== PF3D7_0204200 (Uncharacterized protein), Plasmodium falciparum ==

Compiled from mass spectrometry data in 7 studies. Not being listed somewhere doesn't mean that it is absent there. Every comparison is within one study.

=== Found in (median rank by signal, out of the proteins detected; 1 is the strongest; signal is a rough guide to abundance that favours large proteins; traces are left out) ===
cultured cells (Plasmodium falciparum with Homo sapiens) [#510 of 2500 (1 study)]
gametocytes [#870 of 4300 (1 study)]
cultured cells [#870 of 3800 (2 studies, 750 to 1000)]
asexual blood stage (Plasmodium falciparum with Homo sapiens) [#1700 of 5900 (1 study)]
stage V gametocytes [#1100 of 2300 (1 study)]

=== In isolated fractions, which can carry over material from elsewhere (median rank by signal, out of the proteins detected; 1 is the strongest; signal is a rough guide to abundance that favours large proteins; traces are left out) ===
gametocytes, 35-45% sucrose fraction [#370 of 1700 (1 study)]
gametocytes, 45-60% sucrose fraction [#380 of 1700 (1 study)]

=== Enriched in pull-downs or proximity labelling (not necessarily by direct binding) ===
rapalog-induced miniTurbo recruitment to PfVAP vs no rapalog, in streptavidin pull-downs from Plasmodium falciparum 3D7 blood-stage parasites expressing 2xFKBP-PfVAP and FRB-miniTurbo: 2.8× (n=3)